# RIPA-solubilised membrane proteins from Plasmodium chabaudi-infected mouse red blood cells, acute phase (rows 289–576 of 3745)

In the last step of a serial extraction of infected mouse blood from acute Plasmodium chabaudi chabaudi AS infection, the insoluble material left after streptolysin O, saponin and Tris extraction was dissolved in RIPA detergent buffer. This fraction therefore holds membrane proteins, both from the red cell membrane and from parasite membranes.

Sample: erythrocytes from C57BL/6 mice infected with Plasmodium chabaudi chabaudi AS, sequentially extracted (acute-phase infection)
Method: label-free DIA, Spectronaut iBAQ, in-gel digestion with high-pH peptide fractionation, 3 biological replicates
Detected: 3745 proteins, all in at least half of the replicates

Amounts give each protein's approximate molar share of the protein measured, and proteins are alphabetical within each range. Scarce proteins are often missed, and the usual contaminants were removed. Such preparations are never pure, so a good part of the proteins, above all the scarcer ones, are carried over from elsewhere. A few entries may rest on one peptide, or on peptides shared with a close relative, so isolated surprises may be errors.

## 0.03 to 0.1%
Acads, Short-chain specific acyl-CoA dehydrogenase, mitochondrial  known location: mitochondrion
Acss1, Acetyl-coenzyme A synthetase 2-like, mitochondrial  known location: mitochondrion
Acta1, Actin, alpha skeletal muscle  known location: cytoplasm and cytoskeleton
Afg3l2, Mitochondrial inner membrane m-AAA protease component AFG3L2  known location: mitochondrion
Alox5ap, Arachidonate 5-lipoxygenase-activating protein  known location: nucleus and endoplasmic reticulum
Apool, MICOS complex subunit Mic27  known location: mitochondrion
Arf1, ADP-ribosylation factor 1  known location: Golgi and synapse
Art4, Ecto-ADP-ribosyltransferase 4  known location: membrane and cell membrane
Atp1b2, Sodium/potassium-transporting ATPase subunit beta-2  known location: cell membrane
Atp1b3, Sodium/potassium-transporting ATPase subunit beta-3  known location: apical cell membrane and basolateral cell membrane
Atp2a2, Sarcoplasmic/endoplasmic reticulum calcium ATPase 2  known location: endoplasmic reticulum and sarcoplasmic reticulum membrane
Atp6v0a1, V-type proton ATPase 116 kDa subunit a 1  known location: cytoplasmic vesicle and clathrin-coated vesicle membrane
Atp6v1a, V-type proton ATPase catalytic subunit A  known location: cytoplasm and cytosol
Atp8a1, Phospholipid-transporting ATPase IA  known location: cytoplasmic vesicle and secretory vesicle
Bcat2, Branched-chain-amino-acid aminotransferase, mitochondrial  known location: mitochondrion
Bcl2l13, Bcl-2-like protein 13  known location: mitochondrion
Cldn13, Claudin-13  known location: cell junction and tight junction
Dad1, Dolichyl-diphosphooligosaccharide--protein glycosyltransferase subunit DAD1  known location: endoplasmic reticulum
Derl1, Derlin-1  known location: endoplasmic reticulum
Dhrs4, Dehydrogenase/reductase SDR family member 4  known location: peroxisome
Dmtn, Dematin  known location: cytoplasm and cytosol
Dnajc11, DnaJ homolog subfamily C member 11  known location: mitochondrion
Dnajc5, DnaJ homolog subfamily C member 5  known location: cytoplasm and cytosol
Ermap, Erythroid membrane-associated protein  known location: cell membrane and cytoplasm
Fis1, Mitochondrial fission 1 protein  known location: mitochondrion and peroxisome
Flot2, Flotillin-2  known location: cell membrane and membrane
Fv4, Retrovirus-related Env polyprotein from Fv-4 locus
Gapdh, Glyceraldehyde-3-phosphate dehydrogenase  known location: cytoplasm and cytosol
Glud1, Glutamate dehydrogenase 1, mitochondrial  known location: mitochondrion and endoplasmic reticulum
Gna13, Guanine nucleotide-binding protein subunit alpha-13  known location: membrane and melanosome
Gnai3, Guanine nucleotide-binding protein G(i) subunit alpha-3  known location: cytoplasm and cell membrane
Gpx1, Glutathione peroxidase 1  known location: cytoplasm and mitochondrion
H1-2, Histone H1.2  known location: nucleus and chromosome
Hras, GTPase HRas  known location: cell membrane and Golgi
Hspa2, Heat shock-related 70 kDa protein 2  known location: cytoplasm and cytoskeleton
Idh2, Isocitrate dehydrogenase [NADP], mitochondrial  known location: mitochondrion
Kras, GTPase KRas  known location: cell membrane and endomembrane system
Lamp1, Lysosome-associated membrane glycoprotein 1  known location: lysosome and endosome membrane
Lamp2, Lysosome-associated membrane glycoprotein 2  known location: lysosome and endosome membrane
Lman1, Protein ERGIC-53  known location: endoplasmic reticulum and Golgi
Lonp1, Lon protease homolog, mitochondrial  known location: mitochondrion
Lpcat1, Lysophosphatidylcholine acyltransferase 1  known location: endoplasmic reticulum and Golgi
Mcu, Calcium uniporter protein, mitochondrial  known location: mitochondrion
Mff, Mitochondrial fission factor  known location: mitochondrion and peroxisome
Mpst, 3-mercaptopyruvate sulfurtransferase  known location: cytoplasm and mitochondrion
Mtarc2, Mitochondrial amidoxime reducing component 2  known location: mitochondrion and peroxisome
Mtx1, Metaxin-1  known location: mitochondrion
Myct1, Myc target protein 1  known location: nucleus
Ndufb5, NADH dehydrogenase [ubiquinone] 1 beta subcomplex subunit 5, mitochondrial  known location: mitochondrion
Ndufb6, NADH dehydrogenase [ubiquinone] 1 beta subcomplex subunit 6  known location: mitochondrion
Ndufb8, NADH dehydrogenase [ubiquinone] 1 beta subcomplex subunit 8, mitochondrial  known location: mitochondrion
Ndufs4, NADH dehydrogenase [ubiquinone] iron-sulfur protein 4, mitochondrial  known location: mitochondrion
Ndufs7, NADH dehydrogenase [ubiquinone] iron-sulfur protein 7, mitochondrial  known location: mitochondrion
Nsf, Vesicle-fusing ATPase  known location: cytoplasm
Oat, Ornithine aminotransferase, mitochondrial  known location: mitochondrion
Oxct1, Succinyl-CoA:3-ketoacid coenzyme A transferase 1, mitochondrial  known location: mitochondrion
P2rx1, P2X purinoceptor 1  known location: cell membrane
P4hb, Protein disulfide-isomerase  known location: endoplasmic reticulum and melanosome
Pc, Pyruvate carboxylase, mitochondrial  known location: mitochondrion
PCHAS_0405700, FAD-dependent glycerol-3-phosphate dehydrogenase, putative from Plasmodium chabaudi
PCHAS_0406400, 60S ribosomal protein L7, putative from Plasmodium chabaudi
PCHAS_0415500, 40S ribosomal protein S15A, putative from Plasmodium chabaudi
PCHAS_0525000, early transcribed membrane protein from Plasmodium chabaudi
PCHAS_0624800, tryptophan-rich protein from Plasmodium chabaudi
PCHAS_0901800, thioredoxin-like mero protein, putative from Plasmodium chabaudi
PCHAS_1001500, erythrocyte membrane antigen 1 from Plasmodium chabaudi
PCHAS_1013900, 60S ribosomal protein L14, putative from Plasmodium chabaudi
PCHAS_1034700, 40S ribosomal protein S8e, putative from Plasmodium chabaudi
PCHAS_1126500, choline/ethanolaminephosphotransferase, putative from Plasmodium chabaudi
PCHAS_1145300, membrane associated histidine-rich protein 1a, putative from Plasmodium chabaudi
PCHAS_1201200, fam-a protein from Plasmodium chabaudi
PCHAS_1220900, lysophospholipase, putative from Plasmodium chabaudi
PCHAS_1238300, mitochondrial-processing peptidase subunit alpha, putative from Plasmodium chabaudi
PCHAS_1356500, 60S ribosomal protein L6, putative from Plasmodium chabaudi
PCHAS_1363200, isocitrate dehydrogenase from Plasmodium chabaudi
PCHAS_1401700, acyl-CoA synthetase, putative from Plasmodium chabaudi
PCHAS_1439300, endoplasmin, putative from Plasmodium chabaudi
PCHAS_1455600, acyl-CoA synthetase, putative from Plasmodium chabaudi
Pgrmc1, Membrane-associated progesterone receptor component 1  known location: microsome membrane and endoplasmic reticulum
Pgrmc2, Membrane-associated progesterone receptor component 2  known location: membrane and nucleus
Plaat3, Phospholipase A and acyltransferase 3  known location: cell membrane and cytoplasm
Prdx5, Peroxiredoxin-5, mitochondrial  known location: mitochondrion and cytoplasm
Prkca, Protein kinase C alpha type  known location: cytoplasm and cell membrane
Ptpn1, Tyrosine-protein phosphatase non-receptor type 1  known location: endoplasmic reticulum
Q3U7U4, Transmembrane protein C1orf162 homolog  known location: membrane
Rab21, Ras-related protein Rab-21  known location: endoplasmic reticulum and Golgi
Rab32, Ras-related protein Rab-32  known location: mitochondrion and cytoplasmic vesicle
Rp2, Protein XRP2  known location: cell membrane and cell projection
Rpl13, Large ribosomal subunit protein eL13  known location: cytoplasm
Rpl14, Large ribosomal subunit protein eL14  known location: cytoplasm
Rpl18, Large ribosomal subunit protein eL18  known location: cytoplasm and cytosol
Rpl4, Large ribosomal subunit protein uL4  known location: cytoplasm
Rpl7a, Large ribosomal subunit protein eL8  known location: cytoplasm
Rplp0, Large ribosomal subunit protein uL10  known location: nucleus and cytoplasm
Rtn4, Reticulon-4  known location: endoplasmic reticulum and cell membrane
Sacm1l, Phosphatidylinositol-3-phosphatase SAC1  known location: endoplasmic reticulum and Golgi
Scamp2, Secretory carrier-associated membrane protein 2  known location: Golgi and recycling endosome membrane
Slc25a51, Mitochondrial nicotinamide adenine dinucleotide transporter SLC25A51  known location: mitochondrion
Spcs1, Signal peptidase complex subunit 1  known location: endoplasmic reticulum
Spcs2, Signal peptidase complex subunit 2  known location: endoplasmic reticulum
Specc1, Cytospin-B  known location: nucleus and membrane
Stt3a, Dolichyl-diphosphooligosaccharide--protein glycosyltransferase subunit STT3A  known location: endoplasmic reticulum
Stx12, Syntaxin-12  known location: endosome membrane and Golgi
Stx7, Syntaxin-7  known location: early endosome membrane
Stxbp3, Syntaxin-binding protein 3  known location: cytoplasm and cytosol
Suclg1, Succinate--CoA ligase [ADP/GDP-forming] subunit alpha, mitochondrial  known location: mitochondrion
Surf4, Surfeit locus protein 4  known location: endoplasmic reticulum and Golgi
Tapbp, Tapasin  known location: endoplasmic reticulum
Tcp1, T-complex protein 1 subunit alpha  known location: cytoplasm and cytosol
Tmco1, Calcium load-activated calcium channel  known location: endoplasmic reticulum and Golgi
Tmed10, Transmembrane emp24 domain-containing protein 10  known location: endoplasmic reticulum and Golgi
Tmed5, Transmembrane emp24 domain-containing protein 5  known location: endoplasmic reticulum and Golgi
Tmem14c, Transmembrane protein 14C  known location: mitochondrion
Tmem40, Transmembrane protein 40  known location: membrane
Trap1, Heat shock protein 75 kDa, mitochondrial  known location: mitochondrion
Tspan33, Tetraspanin-33  known location: cell membrane and cell junction
Tspan8, Tetraspanin-8  known location: cell membrane
Tspan9, Tetraspanin-9  known location: membrane
Vwf, von Willebrand factor  known location: secreted and extracellular space

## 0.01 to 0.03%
Abcb4, Phosphatidylcholine translocator ABCB4  known location: cell membrane and apical cell membrane
Abcb7, Iron-sulfur clusters transporter ABCB7, mitochondrial  known location: mitochondrion
Acad9, Complex I assembly factor ACAD9, mitochondrial  known location: mitochondrion
Ackr1, Atypical chemokine receptor 1  known location: early endosome and recycling endosome
Actg1, Actin, cytoplasmic 2  known location: cytoplasm and cytoskeleton
Agk, Acylglycerol kinase, mitochondrial  known location: mitochondrion
Ak3, GTP:AMP phosphotransferase AK3, mitochondrial  known location: mitochondrion
Ano6, Anoctamin-6  known location: cell membrane
Anxa7, Annexin A7
Arl6ip1, ADP-ribosylation factor-like protein 6-interacting protein 1  known location: endomembrane system and endoplasmic reticulum
Atp6v1b2, V-type proton ATPase subunit B, brain isoform  known location: apical cell membrane and melanosome
Bag2, BAG family molecular chaperone regulator 2
Bak1, Bcl-2 homologous antagonist/killer  known location: mitochondrion
Bcap31, B-cell receptor-associated protein 31  known location: endoplasmic reticulum
Bcl2l1, Bcl-2-like protein 1  known location: mitochondrion and nucleus
C1qbp, Complement component 1 Q subcomponent-binding protein, mitochondrial  known location: mitochondrion and nucleus
Ccdc47, PAT complex subunit CCDC47  known location: endoplasmic reticulum and rough endoplasmic reticulum membrane
Cd226, CD226 antigen  known location: cell membrane
Cd44, CD44 antigen  known location: cell membrane and cell projection
Cd55, Complement decay-accelerating factor, GPI-anchored  known location: cell membrane
Cd84, SLAM family member 5  known location: cell membrane
Cdipt, CDP-diacylglycerol--inositol 3-phosphatidyltransferase  known location: endoplasmic reticulum and cell membrane
Cds2, Phosphatidate cytidylyltransferase 2  known location: endoplasmic reticulum
Ces2c, Acylcarnitine hydrolase  known location: microsome and endoplasmic reticulum
Chp1, Calcineurin B homologous protein 1  known location: nucleus and cytoplasm
Cisd2, CDGSH iron-sulfur domain-containing protein 2  known location: endoplasmic reticulum and mitochondrion
Clca3a1, Calcium-activated chloride channel regulator 3A-1  known location: cell membrane
Clpp, ATP-dependent Clp protease proteolytic subunit, mitochondrial  known location: mitochondrion
Clu, Clusterin  known location: secreted and nucleus
Cnp, 2',3'-cyclic-nucleotide 3'-phosphodiesterase  known location: membrane and melanosome
Comtd1, Catechol O-methyltransferase domain-containing protein 1  known location: membrane
Decr1, 2,4-dienoyl-CoA reductase [(3E)-enoyl-CoA-producing], mitochondrial  known location: mitochondrion
Dstn, Destrin
Ebp, 3-beta-hydroxysteroid-Delta(8),Delta(7)-isomerase  known location: endoplasmic reticulum and nucleus
Emc2, ER membrane protein complex subunit 2  known location: endoplasmic reticulum
Emilin1, EMILIN-1  known location: secreted and extracellular space
Erbin, Erbin  known location: cell junction and hemidesmosome
Erp29, Endoplasmic reticulum resident protein 29  known location: endoplasmic reticulum and melanosome
Esyt2, Extended synaptotagmin-2  known location: cell membrane and endoplasmic reticulum
F5, Coagulation factor V  known location: secreted
Fam210b, Protein FAM210B, mitochondrial  known location: mitochondrion
Ftl1, Ferritin light chain 1  known location: cytoplasm and cytoplasmic vesicle
Galnt1, Polypeptide N-acetylgalactosaminyltransferase 1  known location: Golgi and secreted
Galnt2, Polypeptide N-acetylgalactosaminyltransferase 2  known location: Golgi and secreted
Gba2, Non-lysosomal glucosylceramidase  known location: endoplasmic reticulum and Golgi
Glrx5, Glutaredoxin-related protein 5, mitochondrial  known location: mitochondrion
Gls, Glutaminase kidney isoform, mitochondrial  known location: mitochondrion and cytoplasm
Grpel1, GrpE protein homolog 1, mitochondrial  known location: mitochondrion
Hibch, 3-hydroxyisobutyryl-CoA hydrolase, mitochondrial  known location: mitochondrion
Hm13, Signal peptide peptidase  known location: endoplasmic reticulum and membrane
Hmgcl, Hydroxymethylglutaryl-CoA lyase, mitochondrial  known location: mitochondrion and peroxisome
Hsd17b12, Very-long-chain 3-oxoacyl-CoA reductase  known location: endoplasmic reticulum
Hsdl1, Inactive hydroxysteroid dehydrogenase-like protein 1  known location: mitochondrion
Hyou1, Hypoxia up-regulated protein 1  known location: endoplasmic reticulum
Irag1, Inositol 1,4,5-triphosphate receptor associated 1  known location: membrane and cytoplasm
Isca1, Iron-sulfur cluster assembly 1 homolog, mitochondrial  known location: mitochondrion
Itgb2, Integrin beta-2  known location: cell membrane and membrane raft
Lamtor1, Ragulator complex protein LAMTOR1  known location: lysosome and late endosome membrane
Lap3, Cytosol aminopeptidase  known location: cytoplasm
Letm1, Mitochondrial proton/calcium exchanger protein  known location: mitochondrion
Lgals3bp, Galectin-3-binding protein  known location: secreted and extracellular space
Lgals9, Galectin-9  known location: cytoplasm and nucleus
Lnpk, Endoplasmic reticulum junction formation protein lunapark  known location: endoplasmic reticulum
Lpcat3, Lysophospholipid acyltransferase 5  known location: endoplasmic reticulum
M6pr, Cation-dependent mannose-6-phosphate receptor  known location: lysosome
Marchf5, E3 ubiquitin-protein ligase MARCHF5  known location: mitochondrion and endoplasmic reticulum
Me2, NAD-dependent malic enzyme, mitochondrial  known location: mitochondrion
Mmrn1, Multimerin-1  known location: secreted
Mogs, Mannosyl-oligosaccharide glucosidase  known location: endoplasmic reticulum
Mpc2, Mitochondrial pyruvate carrier 2  known location: mitochondrion
Mt-Cyb, Cytochrome b  known location: mitochondrion
Mtco1, Cytochrome c oxidase subunit 1  known location: mitochondrion
Mthfd2, Bifunctional methylenetetrahydrofolate dehydrogenase/cyclohydrolase, mitochondrial  known location: mitochondrion
Mtnd1, NADH-ubiquinone oxidoreductase chain 1  known location: mitochondrion
Napa, Alpha-soluble NSF attachment protein  known location: cell membrane
Ncstn, Nicastrin  known location: membrane and cytoplasmic vesicle membrane
Ndufs5, NADH dehydrogenase [ubiquinone] iron-sulfur protein 5  known location: mitochondrion
Nme1, Nucleoside diphosphate kinase A  known location: cytoplasm and nucleus
Nme3, Nucleoside diphosphate kinase 3  known location: mitochondrion and cytoplasm
Nt5c3a, Cytosolic 5'-nucleotidase 3A  known location: cytoplasm
Ociad1, OCIA domain-containing protein 1  known location: endosome
P10404, MLV-related proviral Env polyprotein  known location: virion membrane and cell membrane
PCHAS_0521100, antigen UB05, putative from Plasmodium chabaudi
PCHAS_0612100, non-SERCA-type Ca2+ -transporting P-ATPase, putative from Plasmodium chabaudi
PCHAS_0813700, alkaline phosphatase, putative from Plasmodium chabaudi
PCHAS_0831300, merozoite surface protein 1 from Plasmodium chabaudi
PCHAS_0912300, rhoptry neck protein 4, putative from Plasmodium chabaudi
PCHAS_0923000, protein phosphatase, putative from Plasmodium chabaudi
PCHAS_0925400, fam-d protein from Plasmodium chabaudi
PCHAS_0931000, apical membrane antigen 1, putative from Plasmodium chabaudi
PCHAS_1117000, ribosomal protein L27a, putative from Plasmodium chabaudi
PCHAS_1133500, U3 small nucleolar RNA-associated protein 21, putative from Plasmodium chabaudi
PCHAS_1326300, conserved protein, unknown function from Plasmodium chabaudi
PCHAS_1344700, L-lactate dehydrogenase, putative from Plasmodium chabaudi
PCHAS_1356600, elongation factor 1-gamma, putative from Plasmodium chabaudi
PCHAS_1362300, aspartate carbamoyltransferase, putative from Plasmodium chabaudi
Pdk3, [Pyruvate dehydrogenase (acetyl-transferring)] kinase isozyme 3, mitochondrial  known location: mitochondrion
Pi4k2b, Phosphatidylinositol 4-kinase type 2-beta  known location: cytoplasm and cytosol
Pla2g4a, Cytosolic phospholipase A2  known location: cytoplasm and Golgi
Plgrkt, Plasminogen receptor (KT)  known location: cell membrane
Plscr3, Phospholipid scramblase 3  known location: mitochondrion and nucleus
Pon3, Serum paraoxonase/lactonase 3  known location: secreted and extracellular space
Ppp1cc, Serine/threonine-protein phosphatase PP1-gamma catalytic subunit  known location: cytoplasm and nucleus
Prdx2, Peroxiredoxin-2  known location: cytoplasm
Q9CX63, Protein IL-40  known location: secreted
Rab22a, Ras-related protein Rab-22A  known location: endosome membrane and cell membrane
Rab37, Ras-related protein Rab-37  known location: cytoplasmic vesicle and cell projection
Rab5b, Ras-related protein Rab-5B  known location: cell membrane and early endosome membrane
Rab9a, Ras-related protein Rab-9A  known location: cell membrane and endoplasmic reticulum
Rac2, Ras-related C3 botulinum toxin substrate 2  known location: cytoplasm and membrane
Rala, Ras-related protein Ral-A  known location: cell membrane and cleavage furrow
Rap2b, Ras-related protein Rap-2b  known location: recycling endosome membrane
Rdh11, Retinol dehydrogenase 11  known location: endoplasmic reticulum
Reep5, Receptor expression-enhancing protein 5  known location: endoplasmic reticulum and sarcoplasmic reticulum membrane
Rer1, Protein RER1  known location: Golgi
Rmdn3, Regulator of microtubule dynamics protein 3  known location: mitochondrion and cytoplasm
Rpl10a, Large ribosomal subunit protein uL1  known location: cytoplasm
Rpl12, Large ribosomal subunit protein uL11  known location: cytoplasm
Rpl18a, Large ribosomal subunit protein eL20  known location: cytoplasm
Rpl21, Large ribosomal subunit protein eL21  known location: cytoplasm and cytosol
Rpl22, Large ribosomal subunit protein eL22  known location: cytoplasm
Rpl27, Large ribosomal subunit protein eL27  known location: cytoplasm and cytosol
Rpl3, Large ribosomal subunit protein uL3  known location: nucleus and nucleolus
Rpl35, Large ribosomal subunit protein uL29  known location: cytoplasm
Rpl36, Large ribosomal subunit protein eL36  known location: cytoplasm and cytosol
Rps3, Small ribosomal subunit protein uS3  known location: cytoplasm and nucleus
Rps9, Small ribosomal subunit protein uS4  known location: cytoplasm and nucleus
Rtn3, Reticulon-3  known location: endoplasmic reticulum and Golgi
Scamp3, Secretory carrier-associated membrane protein 3  known location: membrane
Scamp4, Secretory carrier-associated membrane protein 4  known location: membrane
Sec11c, Signal peptidase complex catalytic subunit SEC11C  known location: endoplasmic reticulum
Sec61a1, Protein transport protein Sec61 subunit alpha isoform 1  known location: endoplasmic reticulum
Sec62, Translocation protein SEC62  known location: endoplasmic reticulum
Serinc1, Serine incorporator 1  known location: endoplasmic reticulum
SEY1, Protein SEY1 homolog from Plasmodium chabaudi  known location: endoplasmic reticulum
Slc11a2, Natural resistance-associated macrophage protein 2  known location: Golgi and early endosome membrane
Slc25a10, Mitochondrial dicarboxylate carrier  known location: mitochondrion
Slc25a13, Electrogenic aspartate/glutamate antiporter SLC25A13, mitochondrial  known location: mitochondrion
Slc25a20, Mitochondrial carnitine/acylcarnitine carrier protein  known location: mitochondrion
Slc40a1, Ferroportin  known location: cell membrane and basolateral cell membrane
Slc6a9, Sodium- and chloride-dependent glycine transporter 1  known location: cell membrane
Slc7a5, Large neutral amino acids transporter small subunit 1  known location: apical cell membrane and cell membrane
Spcs3, Signal peptidase complex subunit 3  known location: endoplasmic reticulum
Sqor, Sulfide:quinone oxidoreductase, mitochondrial  known location: mitochondrion
Src, Proto-oncogene tyrosine-protein kinase Src  known location: cell membrane and mitochondrion
Ssr3, Translocon-associated protein subunit gamma  known location: endoplasmic reticulum
Stx8, Syntaxin-8  known location: membrane
Sucla2, Succinate--CoA ligase [ADP-forming] subunit beta, mitochondrial  known location: mitochondrion
Tbcb, Tubulin-folding cofactor B  known location: cytoplasm and cytoskeleton
Tecr, Very-long-chain enoyl-CoA reductase  known location: endoplasmic reticulum
Tgfb1, Transforming growth factor beta-1 proprotein  known location: secreted and extracellular space
Thbs1, Thrombospondin-1  known location: secreted and cell surface
Them6, Protein THEM6  known location: secreted
Timm17b, Mitochondrial import inner membrane translocase subunit Tim17-B  known location: mitochondrion
Timm44, Mitochondrial import inner membrane translocase subunit TIM44  known location: mitochondrion
Timm50, Mitochondrial import inner membrane translocase subunit TIM50  known location: mitochondrion
Tmed2, Transmembrane emp24 domain-containing protein 2  known location: cytoplasmic vesicle membrane and cytoplasmic vesicle
Tmed4, Transmembrane emp24 domain-containing protein 4  known location: endoplasmic reticulum
Tmem11, Transmembrane protein 11, mitochondrial  known location: mitochondrion
Tmem123, Porimin  known location: membrane
Tmem30a, Cell cycle control protein 50A  known location: membrane and cell membrane
Tmem33, Transmembrane protein 33  known location: endoplasmic reticulum and melanosome
Tnfrsf14, Tumor necrosis factor receptor superfamily member 14  known location: cell membrane
Tspan14, Tetraspanin-14  known location: cell membrane
Tuba1a, Tubulin alpha-1A chain  known location: cytoplasm and cytoskeleton
Tubb4b, Tubulin beta-4B chain  known location: cytoplasm and cytoskeleton
Vapb, Vesicle-associated membrane protein-associated protein B  known location: endoplasmic reticulum
Vkorc1, Vitamin K epoxide reductase complex subunit 1  known location: endoplasmic reticulum
Ywhaq, 14-3-3 protein theta  known location: cytoplasm